# Mus musculus Glutaredoxin-1 (Glrx) [Q9QUH0] (entries 1 to 199 of 398)

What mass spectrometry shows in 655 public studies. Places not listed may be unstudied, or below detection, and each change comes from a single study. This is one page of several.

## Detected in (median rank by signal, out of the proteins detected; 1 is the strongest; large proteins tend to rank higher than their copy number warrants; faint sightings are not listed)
- splenic red pulp macrophages: rank 110 of 6400 (1 study)
- Hoxb8-derived neutrophils: rank 110 of 3900 (1 study)
- saliva: rank 95 of 2700 (1 study)
- full-grown oocytes: rank 140 of 3200 (2 studies, 99 to 190)
- mini-oocytes: rank 200 of 6000 (1 study)
- Hoxb8-derived macrophages: rank 220 of 5100 (2 studies, 210 to 220)
- intestinal crypts: rank 210 of 4100 (1 study)
- 2-cell embryo: rank 150 of 1800 (2 studies, 140 to 160)
- late 1-cell embryo: rank 260 of 5200 (2 studies, 210 to 300)
- MII oocytes: rank 220 of 3800 (4 studies, 190 to 300)
- 1-cell embryo: rank 160 of 2000 (2 studies, 160 to 170)
- late 2-cell embryo: rank 270 of 5200 (2 studies, 180 to 350)
- monocytic MDSCs: rank 170 of 1900 (1 study)
- metaphase II oocytes: rank 170 of 1600 (1 study)
- cultured microglia: rank 360 of 7000 (1 study)
- peritoneal macrophages: rank 400 of 6800 (1 study)
- 4-cell embryo: rank 200 of 1700 (4 studies, 180 to 230)
- germinal vesicle oocytes: rank 310 of 3800 (2 studies, 190 to 420)
- 8-cell embryo: rank 220 of 1900 (4 studies, 170 to 300)
- morula: rank 260 of 2400 (4 studies, 85 to 310)
- macrophages: rank 410 of 5500 (2 studies, 160 to 660)
- γδT17 cells: rank 470 of 6100 (1 study)
- activated T cells: rank 300 of 2300 (1 study)
- intestine: rank 500 of 6000 (4 studies, 160 to 3100)
- rectus femoris muscle: rank 340 of 2700 (1 study)
- small intestine: rank 550 of 6000 (2 studies, 430 to 670)
- bone marrow stromal cells: rank 200 of 800 (1 study)
- paw skin: rank 620 of 6900 (2 studies, 450 to 790)
- calvarial osteoblasts: rank 530 of 4800 (1 study)
- oocytes: rank 340 of 2000 (7 studies, 210 to 3400)
- stomach: rank 700 of 7700 (3 studies, 520 to 710)
- forearm bone: rank 670 of 6400 (1 study)
- calvaria: rank 570 of 4600 (1 study)
- femur: rank 520 of 3700 (2 studies, 380 to 660)
- MIN6 cells: rank 780 of 8300 (1 study)
- jejunum: rank 580 of 4500 (4 studies, 150 to 620)
- pelvis: rank 680 of 6100 (1 study)
- large intestine: rank 760 of 7300 (1 study)
- cytotoxic T cells: rank 750 of 6600 (5 studies, 210 to 1300)
- bone marrow-derived macrophages: rank 550 of 3600 (13 studies, middle half 420 to 1100)
- bone marrow neutrophils: rank 580 of 3700 (4 studies, 90 to 1700)
- oocytes and preimplantation embryos: rank 500 of 2600 (1 study)
- olfactory bulb: rank 590 of 3600 (1 study)
- gastrocnemius muscle: rank 560 of 3100 (6 studies, 430 to 740)
- prefrontal cortex: rank 850 of 6200 (3 studies, 480 to 2800)
- blastocyst: rank 700 of 4200 (5 studies, 320 to 2000)
- gonadal white adipocytes: rank 950 of 7600 (1 study)
- urine: rank 280 of 620 (4 studies, 250 to 390)
- T cells: rank 890 of 6100 (3 studies, 390 to 3300)
- bone marrow: rank 770 of 4400 (4 studies, 460 to 1300)
- skeletal muscle: rank 700 of 3700 (12 studies, middle half 520 to 1000)
- activated splenocytes: rank 830 of 5000 (1 study)
- cecum: rank 780 of 4200 (1 study)
- bone marrow-derived macrophages (Mus musculus with Mycobacterium avium): rank 580 of 2100 (1 study)
- spinal cord: rank 730 of 3300 (5 studies, 480 to 1400)
- neuroblastoma tumor: rank 1200 of 8200 (2 studies, 1100 to 1300)
- tibialis anterior muscle: rank 560 of 1900 (3 studies, 430 to 1100)
- aorta: rank 830 of 4000 (4 studies, 530 to 1000)
- gonadal adipose tissue: rank 1100 of 6400 (1 study)
- intestinal epithelial cells: rank 1100 of 7300 (1 study)
- ear dermis: rank 590 of 2000 (1 study)
- heart infarct border zone: rank 730 of 2900 (1 study)
- CD4+ T cells: rank 1100 of 6600 (8 studies, middle half 660 to 1800)
- cardiomyocytes: rank 860 of 3900 (2 studies, 840 to 880)
- left atrium: rank 1000 of 5500 (1 study)
- seminal vesicle: rank 330 of 560 (1 study)
- kidney abscess (Mus musculus with Staphylococcus aureus): rank 650 of 2100 (1 study)
- primary myoblasts: rank 1100 of 6000 (1 study)
- pancreatic islets: rank 1100 of 5500 (7 studies, 210 to 2900)
- soleus muscle: rank 930 of 4200 (7 studies, 240 to 3000)
- granulosa cells: rank 810 of 3200 (1 study)
- type II pneumocytes: rank 580 of 1600 (1 study)
- tear fluid: rank 480 of 1100 (1 study)
- preosteoclasts: rank 1100 of 5600 (1 study)
- pancreatic ductal adenocarcinoma xenograft (Homo sapiens with Mus musculus): rank 780 of 2800 (1 study)
- preMegE bone marrow progenitors: rank 960 of 4200 (1 study)
- cerebrospinal fluid: rank 670 of 2100 (4 studies, 550 to 1800)
- embryo: rank 1100 of 5400 (2 studies, 110 to 2100)
- brainstem: rank 1100 of 5000 (2 studies, 630 to 1500)
- small cell lung cancer cells: rank 1100 of 5700 (1 study)
- ileum: rank 930 of 3800 (2 studies, 620 to 1200)
- marginal zone B cells: rank 1000 of 4900 (1 study)
- splenic marginal zone B cells: rank 1100 of 4900 (1 study)
- right atrium: rank 1100 of 5500 (1 study)
- bronchoalveolar lavage fluid: rank 500 of 1100 (1 study)
- bEnd.3 cells: rank 1100 of 5300 (2 studies, 880 to 1400)
- BV-2 cells: rank 1200 of 6000 (5 studies, 680 to 2500)
- skin: rank 820 of 2600 (4 studies, 570 to 1700)
- preCFU-E bone marrow progenitors: rank 1100 of 4400 (1 study)
- cerebral cortex: rank 1200 of 5600 (12 studies, middle half 900 to 1700)
- C2C12 myotubes: rank 910 of 3100 (2 studies, 340 to 1500)
- left ventricle: rank 1100 of 4700 (6 studies, 900 to 2700)
- CD8+ T cells: rank 1300 of 6700 (12 studies, middle half 570 to 2200)
- lineage-negative bone marrow cells: rank 1000 of 4000 (1 study)
- heart: rank 990 of 3600 (32 studies, middle half 780 to 1300)
- right ventricle: rank 1100 of 4800 (4 studies, 840 to 2700)
- AML12 cells: rank 1100 of 4100 (3 studies, 980 to 1500)
- intestinal organoids: rank 1100 of 4600 (3 studies, 460 to 2200)
- lung neutrophils: rank 1100 of 4000 (2 studies, 880 to 1300)
- 3T3-L1 adipocytes: rank 920 of 3000 (1 study)
- spleen: rank 1400 of 6600 (11 studies, middle half 1300 to 1600)
- J774A.1 cells: rank 1300 of 5900 (1 study)
- splenic CD4+ T cells: rank 700 of 1700 (1 study)
- frontal cortex: rank 910 of 2800 (2 studies, 700 to 1100)
- subcutaneous white adipose tissue: rank 1300 of 6100 (3 studies, 1000 to 1400)
- IMG microglial cells: rank 1500 of 7700 (2 studies, 1100 to 1900)
- corpus callosum: rank 1200 of 5100 (2 studies, 1100 to 1400)
- forepaw: rank 1000 of 3500 (1 study)
- extensor digitorum longus muscle: rank 1000 of 3400 (2 studies, 840 to 1200)
- cardiac outflow tract: rank 1400 of 6200 (1 study)
- liver: rank 1200 of 4800 (78 studies, middle half 800 to 1600)
- glomerulus: rank 1400 of 6300 (3 studies, 570 to 2900)
- microglia: rank 1400 of 6000 (9 studies, middle half 990 to 1700)
- RAW264.7 cells: rank 1200 of 4900 (5 studies, 270 to 2400)
- blood myeloid cells: rank 1400 of 6000 (1 study)
- cortex: rank 900 of 2500 (3 studies, 690 to 1200)
- hypothalamus: rank 1100 of 3600 (8 studies, middle half 800 to 1200)
- proximal colon: rank 1400 of 5900 (1 study)
- hippocampal neurons: rank 1600 of 7300 (2 studies, 1300 to 1800)
- pancreas: rank 1600 of 7400 (2 studies, 1300 to 1900)
- peripheral nerve: rank 1000 of 2900 (1 study)
- thymus: rank 1600 of 7800 (3 studies, 1400 to 2100)
- bone marrow inflammatory monocytes: rank 1500 of 6700 (1 study)
- bone marrow-derived dendritic cells: rank 1000 of 2900 (2 studies, 960 to 1000)
- hepatocytes: rank 1200 of 3900 (5 studies, 360 to 4900)
- cochlea: rank 670 of 1300 (1 study)
- Renca cells: rank 580 of 920 (1 study)
- hippocampus: rank 1200 of 4200 (37 studies, middle half 870 to 1700)
- RAW264.7 cells (Mus musculus with Streptococcus suis): rank 1000 of 2800 (1 study)
- liver-recruited macrophages: rank 1300 of 4600 (1 study)
- hematopoietic progenitor cells: rank 1600 of 6600 (1 study)
- heart left ventricle: rank 970 of 2500 (6 studies, 850 to 3100)
- cerebellum: rank 1100 of 3500 (6 studies, 760 to 2200)
- back skin dermis: rank 840 of 1900 (1 study)
- bone marrow-derived dendritic cells (Mus musculus with Murine coronavirus): rank 980 of 2600 (1 study)
- brain: rank 1400 of 5100 (39 studies, middle half 1100 to 2000)
- colon: rank 1100 of 3200 (11 studies, middle half 1000 to 1200)
- spleen T cells: rank 1100 of 3300 (1 study)
- blood plasma: rank 790 of 1600 (2 studies, 450 to 1100)
- sciatic nerve: rank 1600 of 6400 (5 studies, 850 to 3300)
- ventral tegmental area: rank 1100 of 3200 (1 study)
- Paneth cells (Mus musculus with Salmonella enterica): rank 1400 of 4600 (1 study)
- blood progenitor cells: rank 1800 of 8300 (1 study)
- pluripotent stem cells: rank 1700 of 7000 (1 study)
- bone marrow pro/pre-B cells: rank 1300 of 4200 (1 study)
- small intestine epithelium: rank 1400 of 4200 (2 studies, 480 to 2200)
- primary hepatocytes: rank 1500 of 4900 (2 studies, 650 to 2300)
- triceps brachii muscle: rank 970 of 2000 (1 study)
- lung: rank 1600 of 5700 (17 studies, middle half 880 to 2200)
- distal colon: rank 1700 of 6000 (1 study)
- astrocytes: rank 1800 of 6800 (2 studies, 1100 to 2500)
- Paneth cells: rank 1500 of 4600 (1 study)
- prostate: rank 1300 of 3100 (2 studies, 1000 to 1500)
- nucleus accumbens: rank 1700 of 5400 (1 study)
- C2C12 cells: rank 1800 of 6100 (2 studies, 1200 to 2400)
- BMA3.1A7 cells: rank 1700 of 5500 (1 study)
- AML cells: rank 1700 of 5600 (1 study)
- lacrimal gland: rank 890 of 1500 (1 study)
- cardiac endothelial cells: rank 1100 of 2100 (1 study)
- abscess interface (Mus musculus with Staphylococcus aureus): rank 1100 of 2200 (1 study)
- pericytes: rank 1700 of 5000 (1 study)
- MutuDC cells: rank 1900 of 6400 (1 study)
- TtT/GF cells: rank 1100 of 2000 (1 study)
- motor cortex: rank 1100 of 2100 (1 study)
- hematopoietic stem cells: rank 1700 of 5100 (2 studies, 500 to 3000)
- quadriceps muscle: rank 1400 of 3100 (3 studies, 480 to 2000)
- cortical cultures (Mus musculus with Human alphaherpesvirus 1): rank 1600 of 4100 (1 study)
- cortical cultures: rank 1600 of 4200 (1 study)
- immortalized macrophages: rank 1500 of 3400 (2 studies, 750 to 2200)
- brown adipose tissue: rank 1800 of 5300 (6 studies, 980 to 3400)
- spinal cord macrophages: rank 2300 of 8400 (1 study)
- muscle stem cells: rank 1900 of 5900 (2 studies, 1500 to 2300)
- epididymal white adipose tissue: rank 1900 of 5500 (4 studies, 1600 to 2300)
- kidney: rank 1800 of 5100 (20 studies, middle half 1400 to 2500)
- Th2 cells: rank 2200 of 7200 (2 studies, 990 to 3300)
- caudate putamen: rank 990 of 1500 (1 study)
- ventral mesencephalon: rank 1000 of 1500 (1 study)
- synovial fluid: rank 1200 of 2000 (1 study)
- alveolar macrophages: rank 1700 of 4000 (1 study)
- back skin: rank 1600 of 3600 (1 study)
- hippocampal slice culture: rank 1100 of 1800 (1 study)
- muscle: rank 1600 of 3500 (2 studies, 1200 to 1900)
- embryonic fibroblasts: rank 2100 of 6400 (16 studies, middle half 1500 to 3000)
- medial forebrain bundle: rank 1000 of 1500 (1 study)
- spleen B cells: rank 2000 of 5300 (1 study)
- naive CD4+ T cells: rank 1500 of 3100 (1 study)
- colon crypt stem cells: rank 1100 of 1600 (1 study)
- flexor digitorum brevis muscle: rank 1100 of 1700 (1 study)
- colon epithelial cells: rank 2100 of 5800 (4 studies, 1600 to 4100)
- Hoxb8 progenitor cells: rank 1900 of 4800 (1 study)
- mammary xenograft tumor (Homo sapiens with Mus musculus): rank 2500 of 8100 (1 study)
- striatum: rank 2000 of 5200 (6 studies, 760 to 5100)
- B cells: rank 2200 of 6000 (3 studies, 2100 to 5200)
- cultured hippocampal neurons: rank 1900 of 4400 (1 study)
- glomeruli: rank 2800 of 9700 (1 study)
- immortalized bone marrow-derived macrophages: rank 2000 of 4400 (5 studies, 150 to 2300)
- forebrain: rank 2000 of 4700 (2 studies, 610 to 3400)
- EpH4 cells: rank 1300 of 1800 (1 study)
- alveolar type 2 cells: rank 1800 of 3700 (1 study)